Trypanosoma brucei Nuclear Dbf2-related kinase (Tb927.10.4940)

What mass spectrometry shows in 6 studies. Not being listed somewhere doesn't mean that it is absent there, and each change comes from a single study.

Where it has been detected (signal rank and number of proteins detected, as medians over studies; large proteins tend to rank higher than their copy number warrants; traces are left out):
• bloodstream form [rank 880 of 3900 (1 study)]
• cultured cells [rank 1300 of 3700 (4 studies, 820 to 1500)]

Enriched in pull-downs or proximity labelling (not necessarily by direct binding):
• CARP3-BirA* proximity labelling vs control, in streptavidin pull-downs from Trypanosoma brucei bloodstream forms: 3.7× (n=3)
• Y14-TurboID pull-down vs parental control, in streptavidin pull-downs from soluble fraction of Trypanosoma brucei procyclic cells: quantified only in Y14 (n=2)